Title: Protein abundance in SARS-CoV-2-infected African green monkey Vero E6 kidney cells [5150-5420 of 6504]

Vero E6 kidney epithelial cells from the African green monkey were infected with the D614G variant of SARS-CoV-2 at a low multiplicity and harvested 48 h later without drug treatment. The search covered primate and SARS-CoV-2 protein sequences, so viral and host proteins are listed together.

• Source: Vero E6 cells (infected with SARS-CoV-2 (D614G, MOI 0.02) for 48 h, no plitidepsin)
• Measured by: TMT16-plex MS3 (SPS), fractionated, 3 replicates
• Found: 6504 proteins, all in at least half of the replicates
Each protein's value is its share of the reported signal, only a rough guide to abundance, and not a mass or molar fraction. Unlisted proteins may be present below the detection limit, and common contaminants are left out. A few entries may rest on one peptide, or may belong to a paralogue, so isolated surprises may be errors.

{"Gene": "FAM98A", "Matched species": "Homo sapiens", "Abundance (ppm)": 11}
{"Gene": "CXXC1", "Matched species": "Homo sapiens", "Abundance (ppm)": 11}
{"Gene": "BBS9", "Matched species": "Homo sapiens", "Abundance (ppm)": 11}
{"Gene": "AGPAT3", "Matched species": "Homo sapiens", "Abundance (ppm)": 11}
{"Gene": "EEF2K", "Matched species": "Homo sapiens", "Abundance (ppm)": 11}
{"Gene": "PPM1D", "Matched species": "Homo sapiens", "Abundance (ppm)": 11}
{"Gene": "SH3BP2", "Matched species": "Homo sapiens", "Abundance (ppm)": 11}
{"Gene": "KCTD3", "Matched species": "Homo sapiens", "Abundance (ppm)": 11}
{"Gene": "TMEM65", "Matched species": "Homo sapiens", "Abundance (ppm)": 10}
{"Gene": "MTFR1L", "Matched species": "Homo sapiens", "Abundance (ppm)": 10}
{"Gene": "GPRC5B", "Matched species": "Homo sapiens", "Abundance (ppm)": 10}
{"Gene": "AKR7A3", "Matched species": "Homo sapiens", "Abundance (ppm)": 10}
{"Gene": "HSPA1L", "Matched species": "Homo sapiens", "Abundance (ppm)": 10}
{"Gene": "NEO1", "Matched species": "Homo sapiens", "Abundance (ppm)": 10}
{"Gene": "UBTD1", "Matched species": "Homo sapiens", "Abundance (ppm)": 10}
{"Gene": "TTC39C", "Matched species": "Homo sapiens", "Abundance (ppm)": 10}
{"Gene": "F2", "Matched species": "Pongo abelii", "Abundance (ppm)": 10}
{"Gene": "BCLAF3", "Matched species": "Homo sapiens", "Abundance (ppm)": 10}
{"Gene": "RPP38", "Matched species": "Homo sapiens", "Abundance (ppm)": 10}
{"Gene": "BLTP1", "Matched species": "Homo sapiens", "Abundance (ppm)": 10}
{"Gene": "MTRFR", "Matched species": "Homo sapiens", "Abundance (ppm)": 10}
{"Gene": "PTP4A1", "Matched species": "Homo sapiens", "Abundance (ppm)": 10}
{"Gene": "DENND6A", "Matched species": "Homo sapiens", "Abundance (ppm)": 10}
{"Gene": "CEP95", "Matched species": "Homo sapiens", "Abundance (ppm)": 10}
{"Gene": "LYRM9", "Matched species": "Homo sapiens", "Abundance (ppm)": 10}
{"Gene": "CPLX1", "Matched species": "Homo sapiens", "Abundance (ppm)": 10}
{"Gene": "L3MBTL3", "Matched species": "Homo sapiens", "Abundance (ppm)": 10}
{"Gene": "TSEN54", "Matched species": "Homo sapiens", "Abundance (ppm)": 10}
{"Gene": "ZBED1", "Matched species": "Homo sapiens", "Abundance (ppm)": 10}
{"Gene": "TAB2", "Matched species": "Homo sapiens", "Abundance (ppm)": 10}
{"Gene": "CHDH", "Matched species": "Homo sapiens", "Abundance (ppm)": 10}
{"Gene": "YPEL5", "Matched species": "Chlorocebus sabaeus", "Abundance (ppm)": 10}
{"Gene": "RAD51", "Matched species": "Homo sapiens", "Abundance (ppm)": 10}
{"Gene": "TFB2M", "Matched species": "Homo sapiens", "Abundance (ppm)": 10}
{"Gene": "TLR2", "Matched species": "Gorilla gorilla", "Abundance (ppm)": 10}
{"Gene": "MAGI1", "Matched species": "Homo sapiens", "Abundance (ppm)": 10}
{"Gene": "CENPI", "Matched species": "Homo sapiens", "Abundance (ppm)": 10}
{"Gene": "TTC9", "Matched species": "Homo sapiens", "Abundance (ppm)": 10}
{"Gene": "BRWD1", "Matched species": "Homo sapiens", "Abundance (ppm)": 10}
{"Gene": "MTERF4", "Matched species": "Homo sapiens", "Abundance (ppm)": 10}
{"Gene": "ESS2", "Matched species": "Homo sapiens", "Abundance (ppm)": 10}
{"Gene": "ELOVL5", "Matched species": "Macaca fascicularis", "Abundance (ppm)": 10}
{"Gene": "ABCD4", "Matched species": "Homo sapiens", "Abundance (ppm)": 10}
{"Gene": "RTF2", "Matched species": "Macaca fascicularis", "Abundance (ppm)": 10}
{"Gene": "IDH1", "Matched species": "Homo sapiens", "Abundance (ppm)": 10}
{"Gene": "STK11", "Matched species": "Homo sapiens", "Abundance (ppm)": 10}
{"Gene": "BMI1", "Matched species": "Homo sapiens", "Abundance (ppm)": 10}
{"Gene": "SRSF8", "Matched species": "Homo sapiens", "Abundance (ppm)": 10}
{"Gene": "AFG2A", "Matched species": "Homo sapiens", "Abundance (ppm)": 10}
{"Gene": "MMGT1", "Matched species": "Homo sapiens", "Abundance (ppm)": 10}
{"Gene": "PITPNC1", "Matched species": "Homo sapiens", "Abundance (ppm)": 10}
{"Gene": "SCLY", "Matched species": "Homo sapiens", "Abundance (ppm)": 10}
{"Gene": "PPP2R5C", "Matched species": "Homo sapiens", "Abundance (ppm)": 10}
{"Gene": "ZMYND11", "Matched species": "Homo sapiens", "Abundance (ppm)": 10}
{"Gene": "FGFR1", "Matched species": "Homo sapiens", "Abundance (ppm)": 10}
{"Gene": "JADE3", "Matched species": "Homo sapiens", "Abundance (ppm)": 10}
{"Gene": "PRR5", "Matched species": "Homo sapiens", "Abundance (ppm)": 10}
{"Gene": "TRMT2B", "Matched species": "Homo sapiens", "Abundance (ppm)": 9.9}
{"Gene": "DCAF10", "Matched species": "Homo sapiens", "Abundance (ppm)": 9.9}
{"Gene": "ING1", "Matched species": "Homo sapiens", "Abundance (ppm)": 9.9}
{"Gene": "TGFB1I1", "Matched species": "Homo sapiens", "Abundance (ppm)": 9.9}
{"Gene": "NRBF2", "Matched species": "Homo sapiens", "Abundance (ppm)": 9.9}
{"Gene": "SYF2", "Matched species": "Homo sapiens", "Abundance (ppm)": 9.9}
{"Gene": "UBP1", "Matched species": "Homo sapiens", "Abundance (ppm)": 9.9}
{"Gene": "FRMD6", "Matched species": "Homo sapiens", "Abundance (ppm)": 9.9}
{"Gene": "ADAMTSL4", "Matched species": "Homo sapiens", "Abundance (ppm)": 9.9}
{"Gene": "DGKQ", "Matched species": "Homo sapiens", "Abundance (ppm)": 9.8}
{"Gene": "PNPLA7", "Matched species": "Homo sapiens", "Abundance (ppm)": 9.8}
{"Gene": "XPR1", "Matched species": "Homo sapiens", "Abundance (ppm)": 9.8}
{"Gene": "USP6NL", "Matched species": "Homo sapiens", "Abundance (ppm)": 9.8}
{"Gene": "CHPT1", "Matched species": "Homo sapiens", "Abundance (ppm)": 9.8}
{"Gene": "GUF1", "Matched species": "Homo sapiens", "Abundance (ppm)": 9.8}
{"Gene": "TNRC6A", "Matched species": "Homo sapiens", "Abundance (ppm)": 9.8}
{"Gene": "TMEM160", "Matched species": "Homo sapiens", "Abundance (ppm)": 9.8}
{"Gene": "TUFT1", "Matched species": "Homo sapiens", "Abundance (ppm)": 9.8}
{"Gene": "C1orf122", "Matched species": "Homo sapiens", "Abundance (ppm)": 9.8}
{"Gene": "MEA1", "Matched species": "Homo sapiens", "Abundance (ppm)": 9.8}
{"Gene": "ARHGAP23", "Matched species": "Homo sapiens", "Abundance (ppm)": 9.7}
{"Gene": "DPH5", "Matched species": "Homo sapiens", "Abundance (ppm)": 9.7}
{"Gene": "MRPL10", "Matched species": "Homo sapiens", "Abundance (ppm)": 9.7}
{"Gene": "UNC119", "Matched species": "Homo sapiens", "Abundance (ppm)": 9.7}
{"Gene": "SCAPER", "Matched species": "Homo sapiens", "Abundance (ppm)": 9.7}
{"Gene": "LSM14B", "Matched species": "Homo sapiens", "Abundance (ppm)": 9.7}
{"Gene": "ABCB6", "Matched species": "Homo sapiens", "Abundance (ppm)": 9.7}
{"Gene": "SIPA1L1", "Matched species": "Homo sapiens", "Abundance (ppm)": 9.6}
{"Gene": "WASHC3", "Matched species": "Homo sapiens", "Abundance (ppm)": 9.6}
{"Gene": "ATP6AP1", "Matched species": "Homo sapiens", "Abundance (ppm)": 9.6}
{"Gene": "MTA3", "Matched species": "Homo sapiens", "Abundance (ppm)": 9.6}
{"Gene": "MGRN1", "Matched species": "Homo sapiens", "Abundance (ppm)": 9.6}
{"Gene": "SIRT7", "Matched species": "Homo sapiens", "Abundance (ppm)": 9.6}
{"Gene": "RAB11B", "Matched species": "Homo sapiens", "Abundance (ppm)": 9.6}
{"Gene": "EVL", "Matched species": "Homo sapiens", "Abundance (ppm)": 9.6}
{"Gene": "EEF1AKMT4-ECE2", "Matched species": "Homo sapiens", "Abundance (ppm)": 9.6}
{"Gene": "NDUFB4", "Matched species": "Gorilla gorilla", "Abundance (ppm)": 9.6}
{"Gene": "USE1", "Matched species": "Homo sapiens", "Abundance (ppm)": 9.6}
{"Gene": "KMT2B", "Matched species": "Homo sapiens", "Abundance (ppm)": 9.6}
{"Gene": "SMIM20", "Matched species": "Homo sapiens", "Abundance (ppm)": 9.6}
{"Gene": "ATP5MK", "Matched species": "Homo sapiens", "Abundance (ppm)": 9.6}
{"Gene": "VPS9D1", "Matched species": "Homo sapiens", "Abundance (ppm)": 9.6}
{"Gene": "CARD10", "Matched species": "Homo sapiens", "Abundance (ppm)": 9.5}
{"Gene": "CLDN2", "Matched species": "Homo sapiens", "Abundance (ppm)": 9.5}
{"Gene": "CA13", "Matched species": "Homo sapiens", "Abundance (ppm)": 9.5}
{"Gene": "KHNYN", "Matched species": "Homo sapiens", "Abundance (ppm)": 9.5}
{"Gene": "TIMM22", "Matched species": "Homo sapiens", "Abundance (ppm)": 9.5}
{"Gene": "ZNF595", "Matched species": "Homo sapiens", "Abundance (ppm)": 9.5}
{"Gene": "MFF", "Matched species": "Homo sapiens", "Abundance (ppm)": 9.5}
{"Gene": "DSN1", "Matched species": "Homo sapiens", "Abundance (ppm)": 9.5}
{"Gene": "D2HGDH", "Matched species": "Homo sapiens", "Abundance (ppm)": 9.5}
{"Gene": "TMSB4X", "Matched species": "Homo sapiens", "Abundance (ppm)": 9.5}
{"Gene": "SPINDOC", "Matched species": "Homo sapiens", "Abundance (ppm)": 9.5}
{"Gene": "EPS8L2", "Matched species": "Homo sapiens", "Abundance (ppm)": 9.5}
{"Gene": "HMGXB4", "Matched species": "Homo sapiens", "Abundance (ppm)": 9.4}
{"Gene": "KLHL13", "Matched species": "Homo sapiens", "Abundance (ppm)": 9.4}
{"Gene": "CACNA2D1", "Matched species": "Homo sapiens", "Abundance (ppm)": 9.4}
{"Gene": "ISOC1", "Matched species": "Homo sapiens", "Abundance (ppm)": 9.4}
{"Gene": "CUL9", "Matched species": "Homo sapiens", "Abundance (ppm)": 9.4}
{"Gene": "POLR3D", "Matched species": "Homo sapiens", "Abundance (ppm)": 9.4}
{"Gene": "CEP43", "Matched species": "Macaca fascicularis", "Abundance (ppm)": 9.4}
{"Gene": "TJAP1", "Matched species": "Homo sapiens", "Abundance (ppm)": 9.3}
{"Gene": "OFD1", "Matched species": "Homo sapiens", "Abundance (ppm)": 9.3}
{"Gene": "TRMT13", "Matched species": "Homo sapiens", "Abundance (ppm)": 9.3}
{"Gene": "BLOC1S3", "Matched species": "Homo sapiens", "Abundance (ppm)": 9.3}
{"Gene": "ITFG2", "Matched species": "Homo sapiens", "Abundance (ppm)": 9.3}
{"Gene": "KATNIP", "Matched species": "Homo sapiens", "Abundance (ppm)": 9.3}
{"Gene": "ARMC9", "Matched species": "Homo sapiens", "Abundance (ppm)": 9.3}
{"Gene": "SREBF2", "Matched species": "Homo sapiens", "Abundance (ppm)": 9.3}
{"Gene": "MBTPS2", "Matched species": "Homo sapiens", "Abundance (ppm)": 9.2}
{"Gene": "CROCC", "Matched species": "Homo sapiens", "Abundance (ppm)": 9.2}
{"Gene": "IFT56", "Matched species": "Homo sapiens", "Abundance (ppm)": 9.2}
{"Gene": "ITFG1", "Matched species": "Homo sapiens", "Abundance (ppm)": 9.2}
{"Gene": "TGOLN2", "Matched species": "Homo sapiens", "Abundance (ppm)": 9.2}
{"Gene": "GSDME", "Matched species": "Homo sapiens", "Abundance (ppm)": 9.2}
{"Gene": "ORC2", "Matched species": "Homo sapiens", "Abundance (ppm)": 9.2}
{"Gene": "ASCC1", "Matched species": "Homo sapiens", "Abundance (ppm)": 9.2}
{"Gene": "SHKBP1", "Matched species": "Homo sapiens", "Abundance (ppm)": 9.2}
{"Gene": "COMMD2", "Matched species": "Homo sapiens", "Abundance (ppm)": 9.2}
{"Gene": "SVIP", "Matched species": "Homo sapiens", "Abundance (ppm)": 9.2}
{"Gene": "MADD", "Matched species": "Homo sapiens", "Abundance (ppm)": 9.2}
{"Gene": "RBFA", "Matched species": "Homo sapiens", "Abundance (ppm)": 9.1}
{"Gene": "ZMIZ2", "Matched species": "Homo sapiens", "Abundance (ppm)": 9.1}
{"Gene": "BRPF1", "Matched species": "Homo sapiens", "Abundance (ppm)": 9.1}
{"Gene": "SLU7", "Matched species": "Homo sapiens", "Abundance (ppm)": 9.1}
{"Gene": "GOLPH3L", "Matched species": "Homo sapiens", "Abundance (ppm)": 9.1}
{"Gene": "HABP4", "Matched species": "Homo sapiens", "Abundance (ppm)": 9.1}
{"Gene": "RPGR", "Matched species": "Homo sapiens", "Abundance (ppm)": 9.1}
{"Gene": "SLIRP", "Matched species": "Homo sapiens", "Abundance (ppm)": 9.1}
{"Gene": "RBM7", "Matched species": "Homo sapiens", "Abundance (ppm)": 9.1}
{"Gene": "HPS3", "Matched species": "Homo sapiens", "Abundance (ppm)": 9.1}
{"Gene": "KLHL11", "Matched species": "Homo sapiens", "Abundance (ppm)": 9.1}
{"Gene": "IL1RAP", "Matched species": "Homo sapiens", "Abundance (ppm)": 9.1}
{"Gene": "TSPAN31", "Matched species": "Homo sapiens", "Abundance (ppm)": 9}
{"Gene": "ENY2", "Matched species": "Homo sapiens", "Abundance (ppm)": 9}
{"Gene": "MUS81", "Matched species": "Homo sapiens", "Abundance (ppm)": 9}
{"Gene": "KAT2B", "Matched species": "Homo sapiens", "Abundance (ppm)": 9}
{"Gene": "ANKRD11", "Matched species": "Homo sapiens", "Abundance (ppm)": 9}
{"Gene": "PPAN", "Matched species": "Homo sapiens", "Abundance (ppm)": 9}
{"Gene": "TSPAN14", "Matched species": "Homo sapiens", "Abundance (ppm)": 9}
{"Gene": "MYADM", "Matched species": "Pongo abelii", "Abundance (ppm)": 9}
{"Gene": "TFAP4", "Matched species": "Homo sapiens", "Abundance (ppm)": 9}
{"Gene": "POLE2", "Matched species": "Homo sapiens", "Abundance (ppm)": 9}
{"Gene": "DHX16", "Matched species": "Pan troglodytes", "Abundance (ppm)": 9}
{"Gene": "SEPTIN6", "Matched species": "Homo sapiens", "Abundance (ppm)": 9}
{"Gene": "SLC25A36", "Matched species": "Homo sapiens", "Abundance (ppm)": 9}
{"Gene": "SEMA4B", "Matched species": "Homo sapiens", "Abundance (ppm)": 9}
{"Gene": "ZNF462", "Matched species": "Homo sapiens", "Abundance (ppm)": 8.9}
{"Gene": "HMGN1", "Matched species": "Homo sapiens", "Abundance (ppm)": 8.9}
{"Gene": "NOXA1", "Matched species": "Homo sapiens", "Abundance (ppm)": 8.9}
{"Gene": "MICOS10", "Matched species": "Homo sapiens", "Abundance (ppm)": 8.9}
{"Gene": "DENND5A", "Matched species": "Homo sapiens", "Abundance (ppm)": 8.9}
{"Gene": "RYBP", "Matched species": "Homo sapiens", "Abundance (ppm)": 8.9}
{"Gene": "LENG1", "Matched species": "Homo sapiens", "Abundance (ppm)": 8.9}
{"Gene": "AJUBA", "Matched species": "Homo sapiens", "Abundance (ppm)": 8.9}
{"Gene": "COQ8A", "Matched species": "Homo sapiens", "Abundance (ppm)": 8.9}
{"Gene": "DCAF11", "Matched species": "Pongo abelii", "Abundance (ppm)": 8.8}
{"Gene": "MED20", "Matched species": "Homo sapiens", "Abundance (ppm)": 8.8}
{"Gene": "MANEA", "Matched species": "Homo sapiens", "Abundance (ppm)": 8.8}
{"Gene": "COA1", "Matched species": "Homo sapiens", "Abundance (ppm)": 8.8}
{"Gene": "KMT2C", "Matched species": "Homo sapiens", "Abundance (ppm)": 8.8}
{"Gene": "FAM118A", "Matched species": "Homo sapiens", "Abundance (ppm)": 8.8}
{"Gene": "PWP2", "Matched species": "Homo sapiens", "Abundance (ppm)": 8.8}
{"Gene": "MYF6", "Matched species": "Homo sapiens", "Abundance (ppm)": 8.8}
{"Gene": "MTO1", "Matched species": "Macaca fascicularis", "Abundance (ppm)": 8.8}
{"Gene": "FAM234B", "Matched species": "Homo sapiens", "Abundance (ppm)": 8.8}
{"Gene": "TRIM14", "Matched species": "Homo sapiens", "Abundance (ppm)": 8.8}
{"Gene": "NDUFA5", "Matched species": "Gorilla gorilla", "Abundance (ppm)": 8.8}
{"Gene": "L1CAM", "Matched species": "Homo sapiens", "Abundance (ppm)": 8.8}
{"Gene": "FHL3", "Matched species": "Homo sapiens", "Abundance (ppm)": 8.7}
{"Gene": "ERO1B", "Matched species": "Homo sapiens", "Abundance (ppm)": 8.7}
{"Gene": "FUT8", "Matched species": "Homo sapiens", "Abundance (ppm)": 8.7}
{"Gene": "SLC5A3", "Matched species": "Homo sapiens", "Abundance (ppm)": 8.7}
{"Gene": "IGSF8", "Matched species": "Homo sapiens", "Abundance (ppm)": 8.7}
{"Gene": "TSC22D4", "Matched species": "Homo sapiens", "Abundance (ppm)": 8.7}
{"Gene": "RNF126", "Matched species": "Homo sapiens", "Abundance (ppm)": 8.7}
{"Gene": "HDAC8", "Matched species": "Homo sapiens", "Abundance (ppm)": 8.7}
{"Gene": "ANXA5", "Matched species": "Macaca fascicularis", "Abundance (ppm)": 8.7}
{"Gene": "MITD1", "Matched species": "Homo sapiens", "Abundance (ppm)": 8.7}
{"Gene": "FHIP1B", "Matched species": "Homo sapiens", "Abundance (ppm)": 8.7}
{"Gene": "BUB1", "Matched species": "Homo sapiens", "Abundance (ppm)": 8.7}
{"Gene": "MAD2L2", "Matched species": "Homo sapiens", "Abundance (ppm)": 8.7}
{"Gene": "NKAP", "Matched species": "Homo sapiens", "Abundance (ppm)": 8.7}
{"Gene": "ASXL2", "Matched species": "Homo sapiens", "Abundance (ppm)": 8.7}
{"Gene": "BRMS1", "Matched species": "Homo sapiens", "Abundance (ppm)": 8.7}
{"Gene": "C5orf24", "Matched species": "Homo sapiens", "Abundance (ppm)": 8.7}
{"Gene": "TPP1", "Matched species": "Macaca fascicularis", "Abundance (ppm)": 8.6}
{"Gene": "SLC29A1", "Matched species": "Homo sapiens", "Abundance (ppm)": 8.6}
{"Gene": "DNAJB2", "Matched species": "Homo sapiens", "Abundance (ppm)": 8.6}
{"Gene": "BLOC1S2", "Matched species": "Macaca fascicularis", "Abundance (ppm)": 8.6}
{"Gene": "UBAC1", "Matched species": "Homo sapiens", "Abundance (ppm)": 8.6}
{"Gene": "TTYH3", "Matched species": "Homo sapiens", "Abundance (ppm)": 8.6}
{"Gene": "ACP2", "Matched species": "Homo sapiens", "Abundance (ppm)": 8.6}
{"Gene": "RAD51C", "Matched species": "Homo sapiens", "Abundance (ppm)": 8.6}
{"Gene": "CYTH2", "Matched species": "Chlorocebus sabaeus", "Abundance (ppm)": 8.5}
{"Gene": "INTS14", "Matched species": "Homo sapiens", "Abundance (ppm)": 8.5}
{"Gene": "BACH1", "Matched species": "Homo sapiens", "Abundance (ppm)": 8.5}
{"Gene": "TNFAIP3", "Matched species": "Homo sapiens", "Abundance (ppm)": 8.5}
{"Gene": "BIRC2", "Matched species": "Homo sapiens", "Abundance (ppm)": 8.5}
{"Gene": "COMMD10", "Matched species": "Homo sapiens", "Abundance (ppm)": 8.5}
{"Gene": "STAT4", "Matched species": "Homo sapiens", "Abundance (ppm)": 8.5}
{"Gene": "MEF2C", "Matched species": "Homo sapiens", "Abundance (ppm)": 8.5}
{"Gene": "TBC1D31", "Matched species": "Pongo abelii", "Abundance (ppm)": 8.5}
{"Gene": "HAUS4", "Matched species": "Homo sapiens", "Abundance (ppm)": 8.5}
{"Gene": "ABCD1", "Matched species": "Homo sapiens", "Abundance (ppm)": 8.5}
{"Gene": "KIF14", "Matched species": "Homo sapiens", "Abundance (ppm)": 8.5}
{"Gene": "SCEL", "Matched species": "Homo sapiens", "Abundance (ppm)": 8.5}
{"Gene": "CRYBG3", "Matched species": "Homo sapiens", "Abundance (ppm)": 8.5}
{"Gene": "ATP7B", "Matched species": "Homo sapiens", "Abundance (ppm)": 8.5}
{"Gene": "NDUFS5", "Matched species": "Macaca fascicularis", "Abundance (ppm)": 8.5}
{"Gene": "RAD18", "Matched species": "Homo sapiens", "Abundance (ppm)": 8.5}
{"Gene": "NTAQ1", "Matched species": "Homo sapiens", "Abundance (ppm)": 8.4}
{"Gene": "AGO3", "Matched species": "Homo sapiens", "Abundance (ppm)": 8.4}
{"Gene": "SMURF2", "Matched species": "Homo sapiens", "Abundance (ppm)": 8.4}
{"Gene": "ITPRIP", "Matched species": "Homo sapiens", "Abundance (ppm)": 8.4}
{"Gene": "WDR41", "Matched species": "Homo sapiens", "Abundance (ppm)": 8.4}
{"Gene": "C2orf69", "Matched species": "Homo sapiens", "Abundance (ppm)": 8.4}
{"Gene": "ZKSCAN8", "Matched species": "Homo sapiens", "Abundance (ppm)": 8.4}
{"Gene": "CD44", "Matched species": "Homo sapiens", "Abundance (ppm)": 8.4}
{"Gene": "CAP1", "Matched species": "Homo sapiens", "Abundance (ppm)": 8.3}
{"Gene": "PARP2", "Matched species": "Homo sapiens", "Abundance (ppm)": 8.3}
{"Gene": "RAB11A", "Matched species": "Homo sapiens", "Abundance (ppm)": 8.3}
{"Gene": "DAXX", "Matched species": "Chlorocebus sabaeus", "Abundance (ppm)": 8.3}
{"Gene": "NEURL4", "Matched species": "Homo sapiens", "Abundance (ppm)": 8.3}
{"Gene": "CD81", "Matched species": "Chlorocebus sabaeus", "Abundance (ppm)": 8.3}
{"Gene": "DDX28", "Matched species": "Homo sapiens", "Abundance (ppm)": 8.3}
{"Gene": "COX8A", "Matched species": "Macaca fascicularis", "Abundance (ppm)": 8.3}
{"Gene": "PCGF2", "Matched species": "Homo sapiens", "Abundance (ppm)": 8.3}
{"Gene": "MGAT2", "Matched species": "Homo sapiens", "Abundance (ppm)": 8.3}
{"Gene": "FRS2", "Matched species": "Homo sapiens", "Abundance (ppm)": 8.3}
{"Gene": "PAM16", "Matched species": "Homo sapiens", "Abundance (ppm)": 8.3}
{"Gene": "SRP19", "Matched species": "Homo sapiens", "Abundance (ppm)": 8.3}
{"Gene": "CDKN1B", "Matched species": "Homo sapiens", "Abundance (ppm)": 8.3}
{"Gene": "LIN54", "Matched species": "Homo sapiens", "Abundance (ppm)": 8.2}
{"Gene": "DCUN1D3", "Matched species": "Homo sapiens", "Abundance (ppm)": 8.2}
{"Gene": "TRPT1", "Matched species": "Homo sapiens", "Abundance (ppm)": 8.2}
{"Gene": "C18orf21", "Matched species": "Homo sapiens", "Abundance (ppm)": 8.2}
{"Gene": "CPM", "Matched species": "Pongo abelii", "Abundance (ppm)": 8.2}
{"Gene": "DPP4", "Matched species": "Homo sapiens", "Abundance (ppm)": 8.2}
{"Gene": "CDR2", "Matched species": "Homo sapiens", "Abundance (ppm)": 8.2}
{"Gene": "DNAJC16", "Matched species": "Homo sapiens", "Abundance (ppm)": 8.2}
{"Gene": "VPS37B", "Matched species": "Homo sapiens", "Abundance (ppm)": 8.2}
{"Gene": "ZBTB11", "Matched species": "Homo sapiens", "Abundance (ppm)": 8.2}
{"Gene": "SP100", "Matched species": "Homo sapiens", "Abundance (ppm)": 8.2}
{"Gene": "PCYOX1L", "Matched species": "Homo sapiens", "Abundance (ppm)": 8.2}
{"Gene": "RFX3/RFX2", "Matched species": "Homo sapiens", "Abundance (ppm)": 8.2}
{"Gene": "C7orf25", "Matched species": "Homo sapiens", "Abundance (ppm)": 8.2}
{"Gene": "TP53", "Matched species": "Chlorocebus sabaeus", "Abundance (ppm)": 8.1}
{"Gene": "POP7", "Matched species": "Homo sapiens", "Abundance (ppm)": 8.1}
{"Gene": "SOWAHC", "Matched species": "Homo sapiens", "Abundance (ppm)": 8.1}
{"Gene": "ABL1", "Matched species": "Homo sapiens", "Abundance (ppm)": 8.1}
{"Gene": "DNAJC25", "Matched species": "Homo sapiens", "Abundance (ppm)": 8.1}
{"Gene": "E2F4", "Matched species": "Homo sapiens", "Abundance (ppm)": 8.1}
{"Gene": "CENPU", "Matched species": "Homo sapiens", "Abundance (ppm)": 8.1}